# Proteins of ripe berry skin from Vitis vinifera cv. Aglianico (rows 1–169 of 1018)

Skins were peeled from ripe berries of Aglianico, a traditional red wine grape of southern Italy, taken from old ungrafted vines of pure Vitis vinifera. Grape skin (exocarp) is where anthocyanins and many aroma compounds are made. Its proteins were extracted with phenol and identified by shotgun proteomics with label-free quantification.

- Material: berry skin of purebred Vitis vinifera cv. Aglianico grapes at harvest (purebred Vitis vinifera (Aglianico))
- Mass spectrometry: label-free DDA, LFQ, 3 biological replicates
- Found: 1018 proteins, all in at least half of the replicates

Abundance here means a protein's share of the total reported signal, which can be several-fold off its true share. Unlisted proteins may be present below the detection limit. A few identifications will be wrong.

| rank | gene | protein id | protein name | abundance (%) |
| --- | --- | --- | --- | --- |
| 1 | MSA | Q94G23 | MSA | 2.5 |
| 2 | VIT_02s0025g04330 | F6HUH1 | Thaumatin-like protein | 2.4 |
| 3 | VIT_08s0007g03830 | A5B118 | Fructose-bisphosphate aldolase | 2.4 |
| 4 | grip31 | Q9M4H7 | Putative ripening-related protein | 2.2 |
| 5 | VIT_19s0085g00370 | A5CAF6 | Phosphoglycerate kinase | 2.1 |
| 6 | PLD | Q09VU3 | Phospholipase D | 2 |
| 7 | VIT_17s0000g10430 | F6GSG7 | Glyceraldehyde-3-phosphate dehydrogenase | 1.8 |
| 8 | VIT_04s0008g05010 | F6H3T7 | DUF642 domain-containing protein | 1.6 |
| 9 | VIT_04s0044g00710 | F6I0H8 | UTP--glucose-1-phosphate uridylyltransferase | 1.5 |
| 10 | VIT_08s0007g03960 | F6HKH3 | phosphopyruvate hydratase | 1.2 |
| 11 | VIT_13s0064g00460 | F6HBC6 | DUF642 domain-containing protein | 1.2 |
| 12 | VIT_18s0001g14400 | A5AKD8 | Peptidyl-prolyl cis-trans isomerase | 1.2 |
| 13 | VIT_18s0001g02510 | E0CR49 | Protein disulfide-isomerase | 1.1 |
| 14 | VIT_01s0011g05110 | A5BAX1 | Bet v I/Major latex protein domain-containing protein | 1 |
| 15 | VIT_16s0022g01770 | D7T227 | phosphopyruvate hydratase | 1 |
| 16 | atp1 | B6VJY3 | ATP synthase subunit alpha | 1 |
| 17 | PR10.2 | Q9FS43 | Pathogenesis-related protein 10 | 0.93 |
| 18 | 40N03_140 | C5DB67 | Putative 2-3 biphosphoglycerate independant phosphoglycerate mutase | 0.93 |
| 19 | VIT_14s0108g01160 | F6H5V8 | Pro-resilin | 0.77 |
| 20 | VIT_11s0016g03210 | P51615 | NADP-dependent malic enzyme | 0.76 |
| 21 | VIT_15s0021g01330 | A5B878 | Nucleoside diphosphate kinase | 0.74 |
| 22 | VIT_19s0090g00460 | D7T7Y3 | aconitate hydratase | 0.73 |
| 23 | VIT_16s0022g00670 | F6HAU0 | Beta-fructofuranosidase | 0.66 |
| 24 | VIT_03s0180g00070 | A5B427 | Cyclase-like protein 2 | 0.66 |
| 25 | VIT_09s0002g05940 | F6HX89 | GTP-binding nuclear protein | 0.65 |
| 26 | VIT_16s0022g01440 | F6HAM6 | transketolase | 0.63 |
| 27 | VIT_05s0077g00950 | D7SYK8 | ATP citrate synthase | 0.63 |
| 28 | VIT_13s0019g01430 | F6HNX5 | Heat shock cognate 70 kDa protein | 0.61 |
| 29 | VIT_07s0005g03360 | D7FBC0 | Malate dehydrogenase | 0.6 |
| 30 | VIT_18s0001g01130 | E0CQY0 | Expansin | 0.59 |
| 31 | VIT_12s0057g01200 | F6HHQ7 | Acetyl-CoA acetyltransferase, cytosolic 1 | 0.59 |
| 32 | VIT_14s0081g00030 | D7TXF5 | Pathogenesis-related protein 4 | 0.54 |
| 33 | Prx | D7TBK8 | Peroxiredoxin | 0.51 |
| 34 | VIT_14s0066g01320 | D7TWQ4 | Formate dehydrogenase, mitochondrial | 0.5 |
| 35 | VIT_12s0034g01870 | D7SZX9 | Cupin type-1 domain-containing protein | 0.46 |
| 36 | VIT_19s0027g00760 | F6H4T7 | Tr-type G domain-containing protein | 0.46 |
| 37 | VIT_08s0007g06040 | F6HLL9 | glucan endo-1,3-beta-D-glucosidase | 0.45 |
| 38 | VIT_15s0021g02700 | D7SLR0 | Expansin-B2 | 0.45 |
| 39 | VIT_18s0041g00430 | F6I407 | Patellin-5 | 0.44 |
| 40 | psbC | Q0ZJ24 | Photosystem II CP43 reaction center protein | 0.43 |
| 41 | VIT_05s0029g00310 | F6GWF3 | Serine hydroxymethyltransferase | 0.43 |
| 42 | VIT_01s0011g05370 | F6HFF7 | phosphoglucomutase (alpha-D-glucose-1,6-bisphosphate-dependent) | 0.42 |
| 43 | VIT_05s0094g00350 | D7T2C8 | chitinase | 0.42 |
| 44 | VIT_01s0011g00560 | A5B3K2 | Plasma membrane-associated cation-binding protein 1 | 0.42 |
| 45 | VIT_12s0034g01970 | F6H8W9 | Cupin type-1 domain-containing protein | 0.4 |
| 46 | grip28 | Q9M4H8 | Putative pectin methylesterase inhibitor | 0.4 |
| 47 | psbB | Q0ZIZ3 | Photosystem II CP47 reaction center protein | 0.38 |
| 48 | VIT_14s0108g01650 | F6H5N5 | mitochondrial processing peptidase | 0.37 |
| 49 | VIT_08s0056g01570 | F6HMN8 | 5-methyltetrahydropteroyltriglutamate--homocysteine S-methyltransferase | 0.36 |
| 50 | VIT_11s0118g00200 | F6HCG2 | Sucrose-phosphate synthase | 0.36 |
| 51 | VIT_09s0054g00890 | D7SS06 | V-type proton ATPase catalytic subunit A | 0.35 |
| 52 | VIT_14s0030g00830 | F6HTY5 | superoxide dismutase | 0.35 |
| 53 | VIT_07s0005g00750 | A5C6H7 | Sucrose synthase | 0.34 |
| 54 | VITISV_010727 | A5C288 | Chlorophyll a-b binding protein, chloroplastic | 0.33 |
| 55 | VIT_02s0025g03600 | F6HUD1 | Glutathione peroxidase | 0.33 |
| 56 | VIT_03s0038g01930 | A5BQN6 | Peptidyl-prolyl cis-trans isomerase | 0.32 |
| 57 | VIT_13s0019g00510 | F6HN88 | 2-oxoglutarate dehydrogenase, mitochondrial | 0.32 |
| 58 | VITISV_038267 | A5C7J5 | protein disulfide-isomerase | 0.31 |
| 59 | VIT_17s0119g00050 | A5AGV0 | Uncharacterized protein | 0.31 |
| 60 | VITISV_027630 | A5BVF4 | 33 kDa subunit of oxygen evolving system of photosystem II | 0.31 |
| 61 | psbD | Q0ZJ25 | Photosystem II D2 protein | 0.31 |
| 62 | VITISV_042205 | A5B1L7 | Water stress and hypersensitive response domain-containing protein | 0.3 |
| 63 | VIT_06s0004g03240 | A5AFS1 | Elongation factor 1-alpha | 0.3 |
| 64 | Tl1 | Q9M4G6 | Putative thaumatin-like protein | 0.29 |
| 65 | VIT_18s0001g14500 | E0CQ80 | Endoplasmin homolog | 0.29 |
| 66 | VITISV_041925 | A5AEX6 | Dienelactone hydrolase domain-containing protein | 0.29 |
| 67 | VIT_11s0052g01710 | D7SQ37 | Xylose isomerase | 0.28 |
| 68 | VIT_06s0004g08460 | D7SJF5 | CBS domain-containing protein | 0.28 |
| 69 | VIT_01s0011g02200 | A5AP38 | Glutamine synthetase | 0.28 |
| 70 | VIT_10s0003g01000 | F6HM78 | Malate dehydrogenase | 0.28 |
| 71 | VIT_03s0063g02610 | F6HQM5 | RRM domain-containing protein | 0.28 |
| 72 | VIT_05s0077g02140 | F6H6Y0 | Uncharacterized protein | 0.28 |
| 73 | psbA | Q0ZJ40 | Photosystem II protein D1 | 0.28 |
| 74 | GSVIVT00023967001 | A7NY33 | Peroxidase 4 | 0.28 |
| 75 | VITISV_008818 | A5BVL7 | protein-disulfide reductase | 0.28 |
| 76 | VIT_05s0020g00380 | F6HE11 | Dihydrolipoyl dehydrogenase | 0.28 |
| 77 | LOXA | D5FUD8 | Lipoxygenase | 0.27 |
| 78 | VIT_10s0003g02900 | F6HMH7 | Chlorophyll a-b binding protein, chloroplastic | 0.26 |
| 79 | VIT_03s0038g02760 | D7U516 | Vacuolar proton pump subunit B | 0.26 |
| 80 | VIT_01s0010g02460 | F6HG44 | Glyceraldehyde-3-phosphate dehydrogenase | 0.26 |
| 81 | grip22 | Q9M4H4 | Ripening-related protein grip22 | 0.26 |
| 82 | VIT_08s0007g04170 | D7TIZ5 | Pyruvate kinase | 0.26 |
| 83 | VIT_01s0010g01130 | F6HGH4 | 6-phosphogluconate dehydrogenase, decarboxylating | 0.25 |
| 84 | VIT_12s0028g01080 | A5B1D3 | 23 kDa subunit of oxygen evolving system of photosystem II | 0.25 |
| 85 | VIT_02s0025g03280 | D7TVX5 | Puromycin-sensitive aminopeptidase | 0.25 |
| 86 | VIT_10s0003g04180 | F6HLU8 | CSC1-like protein ERD4 | 0.24 |
| 87 | VIT_13s0019g04470 | D7TM77 | Adenosine kinase | 0.24 |
| 88 | VIT_17s0000g00920 | F6I1W0 | Glutamate decarboxylase | 0.23 |
| 89 | VITISV_024204 | A5BR41 | Superoxide dismutase | 0.23 |
| 90 | VIT_08s0058g01230 | F6GXX3 | Non-specific lipid-transfer protein | 0.23 |
| 91 | atpA | Q0ZJ35 | ATP synthase subunit alpha, chloroplastic | 0.23 |
| 92 | VIT_18s0001g09990 | F6GZY7 | Uncharacterized protein | 0.23 |
| 93 | VIT_14s0006g02020 | F6HSN0 | NADH dehydrogenase [ubiquinone] iron-sulfur protein 1, mitochondrial | 0.22 |
| 94 | TIP1 | Q9LKL8 | Putative aquaporin TIP1 | 0.22 |
| 95 | PPO1 | P43311 | Polyphenol oxidase, chloroplastic | 0.22 |
| 96 | VIT_13s0019g00840 | A5BIN1 | UDP-glucuronate decarboxylase | 0.21 |
| 97 | VIT_04s0079g00600 | D7TA34 | Glutamate decarboxylase | 0.21 |
| 98 | VITISV_024931 | A5CBA7 | Protein kinase domain-containing protein | 0.21 |
| 99 | VIT_14s0006g03230 | A5C3B4 | 14-3-3 protein 4 | 0.21 |
| 100 | Tl2 | Q9M4G7 | Putative thaumatin-like protein | 0.21 |
| 101 | VIT_05s0051g00340 | D7TS57 | Chaperonin CPN60-2, mitochondrial | 0.21 |
| 102 | TIL | Q38JC9 | Temperature-induced lipocalin | 0.21 |
| 103 | VITISV_023565 | A5B523 | Chlorophyll a-b binding protein, chloroplastic | 0.21 |
| 104 | VIT_09s0002g00980 | A5ALB2 | Proteasome subunit alpha type | 0.21 |
| 105 | VIT_08s0040g01480 | D7TQP5 | Cell division cycle protein 48-like | 0.21 |
| 106 | VIT_01s0026g01650 | F6HPF2 | Mitochondrial outer membrane protein porin of 36 kDa | 0.2 |
| 107 | VIT_05s0077g00690 | F6H710 | Galactokinase | 0.2 |
| 108 | VIT_17s0000g02750 | A5BV59 | Uncharacterized protein | 0.2 |
| 109 | VIT_11s0016g02870 | D7TBD9 | Complex III subunit II | 0.2 |
| 110 | VITISV_043951 | A5BN09 | Actin-7 | 0.2 |
| 111 | ALDH2B8 | K9N4H5 | Mitochondrial aldehyde dehydrogenase 2B8 | 0.19 |
| 112 | HT6 | Q4U339 | Putative hexose transporter | 0.19 |
| 113 | VIT_18s0001g00760 | E0CQV6 | Plastocyanin | 0.19 |
| 114 | VIT_11s0016g03720 | D7TBL7 | Aspartate aminotransferase | 0.19 |
| 115 | GS1-1 | P51118 | Glutamine synthetase cytosolic isozyme 1 | 0.19 |
| 116 | VITISV_028800 | A5AXQ8 | DUF3700 domain-containing protein | 0.19 |
| 117 | VIT_06s0004g00470 | F6GUN2 | Mitochondrial dicarboxylate/tricarboxylate transporter DTC | 0.19 |
| 118 | VIT_05s0020g01170 | A5BM68 | TCTP domain-containing protein | 0.19 |
| 119 | VIT_10s0003g00990 | D7TJI9 | pyruvate decarboxylase | 0.19 |
| 120 | VIT_07s0129g00170 | A5AQ65 | Mitochondrial outer membrane protein porin 2 | 0.19 |
| 121 | VIT_05s0029g00330 | A5C5K3 | Adenosylhomocysteinase | 0.19 |
| 122 | VIT_13s0067g01840 | D7T4J5 | Ferritin | 0.18 |
| 123 | VIT_04s0008g01430 | D7STT1 | Aminopeptidase | 0.18 |
| 124 | VIT_18s0001g05530 | A5BTZ8 | Annexin | 0.18 |
| 125 | VITISV_010455 | A5BUW9 | Phosphoprotein ECPP44 | 0.18 |
| 126 | VIT_01s0011g04350 | F6HFL6 | Fructose-bisphosphate aldolase | 0.18 |
| 127 | VIT_01s0146g00310 | F6I1P0 | Pyruvate dehydrogenase E1 component subunit beta | 0.18 |
| 128 | Trxh2 | E2GMW2 | Thioredoxin | 0.18 |
| 129 | VIT_18s0001g02470 | F6H0K6 | L-ascorbate peroxidase | 0.17 |
| 130 | VIT_12s0057g01270 | D7TD95 | AMP-dependent synthetase/ligase domain-containing protein | 0.17 |
| 131 | VIT_07s0005g00730 | F6HZ64 | Pectinesterase | 0.17 |
| 132 | PFP-ALPHA | F6I6W5 | Pyrophosphate--fructose 6-phosphate 1-phosphotransferase subunit alpha | 0.17 |
| 133 | VIT_08s0007g02490 | D7TH54 | thioredoxin-dependent peroxiredoxin | 0.17 |
| 134 | VIT_01s0150g00400 | D7TFL3 | Calnexin-like 1 | 0.17 |
| 135 | CaM | B3GG02 | Calmodulin | 0.17 |
| 136 | VIT_07s0005g03790 | A5BF93 | Succinate--CoA ligase | 0.17 |
| 137 | VIT_02s0025g04230 | A5B4P9 | Thaumatin-like protein | 0.17 |
| 138 | VIT_08s0040g01700 | D7TQM9 | Isocitrate dehydrogenase | 0.17 |
| 139 | VIT_17s0000g03690 | A5C718 | Ribulose bisphosphate carboxylase small chain | 0.16 |
| 140 | PIP1-3 | Q9M7B1 | Putative aquaporin PIP1-3 | 0.16 |
| 141 | VIT_10s0116g01210 | F6H7H1 | Aspartic proteinase A1 | 0.16 |
| 142 | VITISV_037578 | A5C5V6 | Uncharacterized protein | 0.16 |
| 143 | VIT_00s0220g00070 | F6H7V7 | Beta-glucosidase | 0.15 |
| 144 | VIT_08s0007g08370 | A5BIQ8 | Small ribosomal subunit protein uS5 | 0.15 |
| 145 | Chi4D | B0FZ26 | Class IV chitinase | 0.15 |
| 146 | VIT_01s0011g02000 | D7T9I3 | Carboxypeptidase | 0.15 |
| 147 | rbcL | P56648 | Ribulose bisphosphate carboxylase large chain | 0.15 |
| 148 | VIT_13s0064g01050 | F6HBF2 | ADP/ATP translocase | 0.15 |
| 149 | VIT_13s0156g00180 | D7TNT9 | Citrate synthase | 0.15 |
| 150 | VIT_12s0057g00630 | A5ASG6 | Chlorophyll a-b binding protein, chloroplastic | 0.15 |
| 151 | ifrl5 | Q3KN68 | Isoflavone reductase-like protein 5 | 0.15 |
| 152 | VIT_06s0004g06020 | D7SK33 | Alpha-1,4 glucan phosphorylase | 0.15 |
| 153 | VITISV_009897 | A5C7K4 | 4-hydroxy-4-methyl-2-oxoglutarate aldolase | 0.15 |
| 154 | GSVIVT00034021001 | A5BUU4 | Small ribosomal subunit protein uS2 | 0.15 |
| 155 | VIT_03s0091g01290 | F6H684 | Glucose acyltransferase 2 | 0.15 |
| 156 | SODCP | O65199 | Superoxide dismutase [Cu-Zn], chloroplastic | 0.15 |
| 157 | VIT_17s0000g07300 | D7SI12 | ATP synthase subunit gamma | 0.15 |
| 158 | VIT_19s0085g00380 | A5CAF8 | Phosphoglycerate kinase | 0.15 |
| 159 | VIT_09s0002g04680 | F6HYG1 | Heat shock 70 kDa protein 14 | 0.15 |
| 160 | VIT_09s0002g05250 | D7U0Q3 | Aminotransferase class I/classII large domain-containing protein | 0.15 |
| 161 | VIT_19s0014g01390 | F6H2N7 | phosphoenolpyruvate carboxylase | 0.14 |
| 162 | VITISV_012581 | A5BMU2 | Chalcone-flavonone isomerase family protein | 0.14 |
| 163 | VIT_09s0002g00340 | F6HXL0 | alanine transaminase | 0.14 |
| 164 | VIT_04s0023g01650 | D7SPF1 | Succinate dehydrogenase [ubiquinone] flavoprotein subunit, mitochondrial | 0.14 |
| 165 | VIT_02s0025g02140 | F6HU55 | Luminal-binding protein 5 | 0.14 |
| 166 | VIT_07s0191g00090 | A5AEH1 | 14-3-3 domain-containing protein | 0.14 |
| 167 | PPO | A0A0F7G9W3 | Polyphenol oxidase | 0.14 |
| 168 | VIT_01s0011g01960 | D7T9I6 | Proteasome subunit alpha type | 0.14 |
| 169 | VITISV_022311 | Q9M4H6 | Putative ripening-related protein | 0.14 |

Glycolytic enzymes such as fructose-bisphosphate aldolase, glyceraldehyde-3-phosphate dehydrogenase, phosphoglycerate kinase and enolase rank near the top. So do defence and ripening proteins typical of mature berries, including thaumatin-like protein, pathogenesis-related protein 10 and the grip ripening proteins. Photosystem II reaction centre proteins are also detected, consistent with residual plastid activity in the skin.